**Homo sapiens PDE3A cGMP-inhibited 3',5'-cyclic phosphodiesterase 3A**

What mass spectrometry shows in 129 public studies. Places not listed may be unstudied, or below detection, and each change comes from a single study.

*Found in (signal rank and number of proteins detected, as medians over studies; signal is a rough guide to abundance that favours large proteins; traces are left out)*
• coronary artery smooth muscle cells: no. 120 of 3800 (1 study)
• blood platelets: no. 670 of 2600 (4 studies, 620 to 1100)
• platelets: no. 780 of 3300 (6 studies, 640 to 2300)
• A549-hACE2 cells: no. 1300 of 6700 (1 study)
• heart left ventricle: no. 1000 of 4300 (4 studies, 710 to 1400)
• A549-hACE2 cells (Homo sapiens with Severe acute respiratory syndrome coronavirus 2): no. 1400 of 6700 (1 study)
• left ventricle myocardium: no. 930 of 2700 (1 study)
• heart: no. 1200 of 4300 (2 studies, 1100 to 1400)
• right atrium: no. 1600 of 5200 (2 studies, 1200 to 1900)
• right ventricle myocardium: no. 1100 of 2600 (1 study)
• left ventricle: no. 1600 of 5000 (5 studies, 1200 to 2400)
• left atrium: no. 1800 of 5300 (1 study)
• right atrial appendage: no. 1600 of 3900 (1 study)
• Huh7 cells: no. 2500 of 9000 (4 studies, 1500 to 3400)
• colon: no. 2000 of 5600 (2 studies, 2000 to 2100)
• left atrial appendage: no. 1300 of 2200 (1 study)
• femoral artery: no. 1700 of 3600 (1 study)
• myocardium: no. 1500 of 2800 (1 study)
• pancreatic duct-like organoids: no. 2000 of 5200 (2 studies, 1900 to 2100)
• interventricular septum: no. 2100 of 5400 (1 study)
• LM3 cells: no. 2100 of 5300 (1 study)
• MNT-1 cells: no. 2200 of 5800 (2 studies, 1900 to 2600)
• peripheral blood mononuclear cells: no. 2500 of 6300 (3 studies, 1200 to 3400)
• lentoid bodies: no. 3100 of 8700 (1 study)
• colon goblet cells: no. 2800 of 6800 (1 study)
• skeletal muscle: no. 2400 of 5100 (1 study)
• U-87 MG cells: no. 1700 of 2500 (1 study)
• RERF-LC-KJ cells: no. 2000 of 3300 (1 study)
• thoracic aorta: no. 2900 of 6800 (1 study)
• blood: no. 2100 of 3400 (1 study)
• A549 cells: no. 3200 of 7300 (9 studies, middle half 3200 to 3900)
• prostate cancer cells: no. 4000 of 9600 (1 study)
• pheochromocytoma cells: no. 2500 of 3600 (1 study)
• breast tumor: no. 2600 of 4100 (1 study)
• iPSC-derived midbrain dopaminergic neurons: no. 3400 of 6800 (2 studies, 2200 to 4600)
• MEL202 R625G-DEG cells: no. 3700 of 7900 (1 study)
• HUVEC: no. 3400 of 6400 (2 studies, 2800 to 3900)
• pancreas: no. 3100 of 5500 (2 studies, 2100 to 4200)
• SH-SY5Y cells: no. 3700 of 7100 (5 studies, 1900 to 4400)
• aortic endothelial cells: no. 4100 of 8600 (1 study)
• stem cell-derived cerebral organoids: no. 3400 of 5600 (1 study)
• cholangiocytes: no. 3900 of 7500 (1 study)
• embryoid bodies: no. 4300 of 8900 (1 study)
• A549-ACE2 cells (Homo sapiens with Severe acute respiratory syndrome coronavirus 2): no. 3600 of 6300 (1 study)
• A549 cells (Homo sapiens with Influenza A virus): no. 3700 of 6600 (2 studies, 3100 to 4300)
• pancreatic islets: no. 3500 of 5800 (2 studies, 3200 to 3900)
• SK-N-BE(2) cells: no. 3700 of 6000 (1 study)
• iPSC-derived astrocytes (Homo sapiens with JC polyomavirus): no. 4200 of 7600 (1 study)
• tumor: no. 3800 of 6200 (1 study)
• midbrain organoids: no. 3800 of 6300 (1 study)
• exocrine pancreas: no. 4100 of 6700 (1 study)
• umbilical vein endothelial cells: no. 3700 of 5600 (2 studies, 3400 to 4000)
• A549-ACE2 cells: no. 3800 of 6000 (2 studies, 3700 to 4000)
• melanoma cells: no. 4300 of 7400 (1 study)
• placenta barrier model: no. 4300 of 7000 (1 study)
• ovarian clear cell carcinoma cells: no. 4000 of 6100 (1 study)
• colorectal tumor: no. 5200 of 10000 (1 study)
• pancreatic neuroendocrine neoplasm: no. 4300 of 7000 (1 study)
• pancreatic tumor: no. 4800 of 8200 (2 studies, 4200 to 5400)
• kidney: no. 4400 of 6400 (1 study)
• liver metastasis: no. 4600 of 7000 (1 study)
• LS180 cells: no. 5800 of 11000 (1 study)
• MEG-01 cells: no. 4800 of 7300 (2 studies, 4700 to 4900)
• lung: no. 5600 of 9800 (2 studies, 4800 to 6300)
• T-REx-293 cells: no. 5400 of 8900 (1 study)
• SK-MEL-28 cells: no. 6000 of 11000 (1 study)
• brain endothelial cells: no. 5400 of 8500 (1 study)
• MDA-MB-468 cells: no. 6100 of 11000 (1 study)
• Ewing sarcoma cells: no. 5100 of 7300 (1 study)
• lung endothelial cells: no. 5500 of 8500 (1 study)
• cardiac endothelial cells: no. 5700 of 8400 (1 study)

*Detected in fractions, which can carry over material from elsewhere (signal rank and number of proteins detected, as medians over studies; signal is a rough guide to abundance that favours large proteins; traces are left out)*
• blood plasma, extracellular vesicles: no. 630 of 2700 (2 studies, 510 to 740)
• SK-N-AS cells, plasma membrane: no. 1000 of 4400 (1 study)
• engineered vascular tissue, ECM-enriched extract (guanidine): no. 1400 of 7800 (1 study)
• engineered vascular tissue, soluble extract: no. 1700 of 8100 (1 study)

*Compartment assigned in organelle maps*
• cytosol: NCI-H727 cells

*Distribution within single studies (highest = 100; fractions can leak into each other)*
• CAL-51 cells 100, MDA-MB-157 cells 58, SUM149PT cells 56, HCC1143 cells 20, down to T47D cells 13
• embryoid bodies 100, foreskin fibroblasts 29, embryonic stem cells 23
• Huh7 cells 100, PLC/PRF/5 cells 37, Hep3B cells 3, HuH-1 cells 1

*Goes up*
• gemcitabine plus JNK-IN-8 vs gemcitabine alone, in human A375 melanoma cells: 1.9× (n=3)
• ancestral SARS-CoV-2 (7 days) vs UV-inactivated ancestral virus, in human Calu-3 lung adenocarcinoma cells: 1.5× (n=3)
• ancestral SARS-CoV-2 (7 days) vs not infected, in human Calu-3 lung adenocarcinoma cells: 1.5× (n=3)
• alpha variant SARS-CoV-2 (7 days) vs not infected, in human Calu-3 lung adenocarcinoma cells: 1.8× (n=3)
• embryoid body differentiation vs undifferentiated stem cells, in embryoid bodies differentiated from human HS980 embryonic stem cells vs human HS980 embryonic stem cells: 4.4× (n=3)
• day 60 vs day 5 of maturation, wild type, in human iPSC-derived cardiomyocytes: 5.7× (n=3)
• day 60 vs day 5 of maturation, cTnC D65A mutant, in human iPSC-derived cardiomyocytes: 18× (n=3)
• iPSC-derived endothelial cells (day 21) vs undifferentiated iPSCs, in human iPSC-derived endothelial cells vs human induced pluripotent stem cells: 4.2× (n=3)
• day 17 of differentiation vs day 0, in human induced pluripotent stem cells differentiated into keratinocytes in culture: 2.2× (n=5)
• passage 0 vs day 17 of differentiation, in human induced pluripotent stem cells differentiated into keratinocytes in culture: 1.6× (n=5)
• ALKAL2 (24 h) vs untreated, in human NB1 neuroblastoma cells: 1.5× (n=2)
• signet ring carcinoma cells vs non-cancerous epithelial cells, in laser-microdissected cells from formalin-fixed prostate tissue of a patient with signet ring cell carcinoma: quantified only in signet ring cells (n=3)
• day 3 vs day 0 of neuronal induction, 2D culture, in human ReNcell neural stem cells differentiated into neurons: 2.2× (n=2)
• day 8 vs day 0 of neuronal induction, 2D culture, in human ReNcell neural stem cells differentiated into neurons: 2.6× (n=2)
• day 18 vs day 0 of neuronal induction, 2D culture, in human ReNcell neural stem cells differentiated into neurons: 1.8× (n=2)
• day 3 vs day 0 of neuronal induction, 3D culture, in human ReNcell neural stem cells differentiated into neurons: 1.9× (n=2); this study has 2 more such comparisons
• retinoic acid then retinoic acid plus TPA in 10% FBS for 6 days vs undifferentiated, in human SH-SY5Y neuroblastoma cells: 1.7× (n=3)
• doxycycline-induced EWSR1-FLI1 knockdown vs untreated, in human SK-ES-1 Ewing sarcoma cells with doxycycline-inducible EWSR1-FLI1 shRNA: 1.5× (n=3)

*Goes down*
• colon tumour vs non-tumour mucosa, in extracellular vesicles isolated from the interstitium of human colon tissue: 3.1× (n=10)
• rosiglitazone vs solvent control, in adipocytes differentiated in culture from stromal vascular fraction cells of human subcutaneous adipose tissue: 1.6× (n=7)
• day 1 vs day 0 of neuronal differentiation, in H9 human embryonic stem cells differentiating into induced neurons by NGN2 induction: 1.5× (n=2)
• day 2 vs day 0 of neuronal differentiation, in H9 human embryonic stem cells differentiating into induced neurons by NGN2 induction: 1.3× (n=2)
• iPSC 201B7 vs parental dermal fibroblasts, in human induced pluripotent stem cells 201B7 vs human dermal fibroblasts HDF1388 in culture: 9× (n=3)
• squamous cell carcinoma vs adenocarcinoma, in early-stage non-small cell lung cancer tumours: 1.4× (n=32)
• wild-type FLI1 overexpression vs empty vector, in human MEG-01 megakaryoblastic cells: 2.1× (n=4)
• day 59 duct-like organoids vs day 13 pancreatic progenitors, in pancreatic cells differentiated in vitro from human embryonic stem cell line HUES8: 1.6× (n=3)
• 10 µM TBBPA vs DMSO (8 days), in in vitro differentiated human SGBS adipocytes: 3.3× (n=4)
• 10 µM TCBPS vs DMSO (8 days), in in vitro differentiated human SGBS adipocytes: 2.8× (n=4)
• differentiated vs undifferentiated, wild type, in human SH-SY5Y neuroblastoma cells: 2.7× (n=3)
• retinoic acid in 3% FBS for 6 days vs undifferentiated, in human SH-SY5Y neuroblastoma cells: 2.8× (n=3)
• differentiation for 10 days vs undifferentiated, wild type, in human SH-SY5Y neuroblastoma cells: 2.3× (n=3)
• 4 days vs 0 min of differentiation, in human pluripotent stem cells differentiating into cerebral organoids: 2.1× (n=4)
• 8 days vs 0 min of differentiation, in human pluripotent stem cells differentiating into cerebral organoids: 2× (n=4)
• reconditioning with whole blood vs decellularized, in tissue-engineered human veins: 1.4× (n=15)

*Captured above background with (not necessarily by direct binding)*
• SFB-FAM134B pull-down vs SFB-empty pull-down, both with non-targeting siRNA, in pull-downs of SFB-tagged proteins from human HEK293T cells: 8.1× (n=3)

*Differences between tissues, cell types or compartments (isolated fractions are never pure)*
• blood outgrowth endothelial cells vs umbilical vein endothelial cells, both untreated, in Homo sapiens: 5.4× lower (n=3)
• immortalized HCMEC/D3 cells vs primary HBMVEC, in Homo sapiens: 8.6× lower (n=3)
• blood vessels vs alveoli, in laser-microdissected formalin-fixed paraffin-embedded lung sections from people with idiopathic pulmonary fibrosis: 19× higher (n=3)

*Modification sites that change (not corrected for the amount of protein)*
• S1113 phosphorylation (Q14432): 10% serum (10 min) vs untreated, in human ML-1 cells: 9.1× lower (n=4)
• S293 phosphorylation (Q14432): 10% serum (10 min) vs untreated, in human ML-1 cells: 2.2× lower (n=4)
• S312 phosphorylation (Q14432): 10% serum (10 min) vs untreated, in human cardiac myocytes (HCM) in culture: 3× lower (n=4)
• S408 phosphorylation (Q14432): CRP-XL (10 µg/ml, 5 min) vs resting, in washed blood platelets from healthy adult volunteers: 2.9× lower (n=5)
• S428 phosphorylation (Q14432): CRP-XL (10 µg/ml, 5 min) vs resting, in washed blood platelets from healthy adult volunteers: 6× higher (n=5)
• S438 phosphorylation (Q14432): advanced heart failure vs non-failing control, in left ventricle myocardium of adult humans: 2.5× lower (n=8)
• S492 phosphorylation (Q14432): 10% serum (10 min) vs untreated, in human ML-1 cells: 1.8× higher (n=4)
• S520 phosphorylation (Q14432): CRP-XL (10 µg/ml, 5 min) vs resting, in washed blood platelets from healthy adult volunteers: 4.1× higher (n=5)
• S570 phosphorylation (Q14432): 10% serum (10 min) vs untreated, in human ML-1 cells: 3.8× higher (n=4)
• T311 and/or S312 phosphorylation (Q14432): differentiated adipocytes (solvent) vs preadipocytes, in differentiated human SGBS adipocytes at day 12 vs human SGBS preadipocytes: quantified only in solvent (n=4)
• T580 phosphorylation (Q14432): 10% serum (10 min) vs untreated, in human ML-1 cells: 22× higher (n=4)
• Y659 phosphorylation (Q14432): 10% serum (10 min) vs untreated, in human ML-1 cells: 7.1× lower (n=4)